# Ash2l, ASH2 like histone lysine methyltransferase complex subunit in Rattus norvegicus

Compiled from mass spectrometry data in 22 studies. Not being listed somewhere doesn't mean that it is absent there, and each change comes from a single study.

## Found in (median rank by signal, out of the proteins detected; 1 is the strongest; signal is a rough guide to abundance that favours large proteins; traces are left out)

* R28 cells  #760 of 4200 (1 study)
* thymus  #760 of 3800 (1 study)
* heart primordium  #1500 of 7200 (1 study)
* primitive heart tube  #2200 of 7100 (1 study)
* INS-1 cells  #2000 of 5000 (1 study)
* neurointermediate lobe of pituitary  #2400 of 7400 (2 studies, 2000 to 2800)
* RCS cells  #1700 of 3400 (1 study)
* INS-1E cells  #3200 of 10000 (1 study)
* PC12 cells  #2400 of 3900 (1 study)
* astrocytes  #2500 of 3700 (1 study)
* NR8383 cells  #3200 of 6000 (1 study)
* cultured neuronal cells  #3400 of 6300 (1 study)
* kidney  #4100 of 7600 (2 studies, 3600 to 4500)
* bone marrow mesenchymal stromal cells  #4000 of 7300 (1 study)
* spinal cord  #4200 of 7100 (1 study)
* frontal cortex  #4200 of 6700 (1 study)
* testis  #3800 of 5600 (1 study)
* heart  #4300 of 6700 (1 study)
* hippocampus  #5000 of 8500 (2 studies, 4600 to 5400)

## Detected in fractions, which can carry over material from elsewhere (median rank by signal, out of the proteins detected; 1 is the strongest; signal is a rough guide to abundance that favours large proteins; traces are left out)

* INS-1E cells, membranes  #1900 of 9300 (1 study)

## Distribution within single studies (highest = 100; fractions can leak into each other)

* fractions of INS-1E cells: membranes 100, whole 48, nucleus 45, cytoplasm 18

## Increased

* 3 days of differentiation vs undifferentiated myoblasts — membrane-enriched fraction of rat L6 myoblast cell line differentiated into myotubes — 1.4x (n=3)
* 7-day myotubes vs undifferentiated myoblasts — membrane-enriched fraction of rat L6 myoblast cell line differentiated into myotubes — 1.5x (n=3)

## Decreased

* cryoapplication spinal cord injury site vs intact (15 h) — spinal cord of adult Sprague-Dawley rats — 1.5x (n=2)

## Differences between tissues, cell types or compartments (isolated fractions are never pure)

* cytoplasm vs total lysate — Rattus norvegicus INS-1E cells — 3.5x lower (n=3)
* membrane fraction vs total lysate — Rattus norvegicus INS-1E cells — 1.7x higher (n=3)